**Octulose phosphate**

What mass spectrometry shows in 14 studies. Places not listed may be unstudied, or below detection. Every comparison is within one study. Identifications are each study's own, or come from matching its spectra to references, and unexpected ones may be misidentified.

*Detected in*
• infected red blood cells (Plasmodium falciparum with Homo sapiens) | 8 studies
• HT-1080 cells (Homo sapiens) | 1 study
• hematopoietic stem and progenitor cells (Mus musculus) | 1 study
• CD8+ T cells (Mus musculus) | 1 study
• infected red blood cells (Plasmodium falciparum) | 1 study

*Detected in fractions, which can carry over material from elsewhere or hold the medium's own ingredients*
• culture medium (Mus musculus) | 1 study

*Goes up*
• OT-I CD8+ T cells from mouse spleen and lymph nodes, activated in culture with anti-CD3 and anti-CD28 | GOT1 knockout vs wild type, activated for 24 h | 2.3x (n=3)
• activated CD8+ T cells from mouse spleen and lymph nodes, cultured in vitro | GOT1 knockout vs wild type, in serine-replete medium | 3.4x (n=3)
• activated CD8+ T cells from mouse spleen and lymph nodes, cultured in vitro | GOT1 knockout vs wild type, in serine-free medium | 2x (n=3)

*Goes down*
• activated CD8+ T cells from mouse spleen and lymph nodes, cultured in vitro | serine-free vs serine-replete medium, in GOT1 knockout cells | 1.6x (n=3)